**Bacteroides thetaiotaomicron BT_1104 Small heat shock protein**

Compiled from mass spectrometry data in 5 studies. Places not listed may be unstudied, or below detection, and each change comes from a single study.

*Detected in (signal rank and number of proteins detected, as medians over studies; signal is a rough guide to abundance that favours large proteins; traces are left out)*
- cultured cells (Bacteroides thetaiotaomicron with Agathobacter rectalis): no. 61 of 2000 (1 study)
- cultured cells: no. 75 of 1900 (4 studies, 33 to 95)

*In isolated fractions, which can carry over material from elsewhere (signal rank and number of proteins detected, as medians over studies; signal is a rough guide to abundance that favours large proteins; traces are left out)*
- cultured cells, membranes: no. 950 of 3200 (1 study)

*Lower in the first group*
- egg-white protein vs glucose as sole carbon source — Bacteroides thetaiotaomicron VPI-5482 cultures in minimal medium — 1.7× (n=3)
- soy protein vs glucose as sole carbon source — Bacteroides thetaiotaomicron VPI-5482 cultures in minimal medium — 2.7× (n=3)
- yeast protein vs glucose as sole carbon source — Bacteroides thetaiotaomicron VPI-5482 cultures in minimal medium — 3× (n=3)
- BT1221 (G6PDH) deletion vs wild type — whole cells of Bacteroides thetaiotaomicron VPI-5482 — 2.5× (n=6)
- rokA deletion in ppGpp0 background vs ppGpp0 alone — whole cells of Bacteroides thetaiotaomicron VPI-5482 — 1.8× (n=6)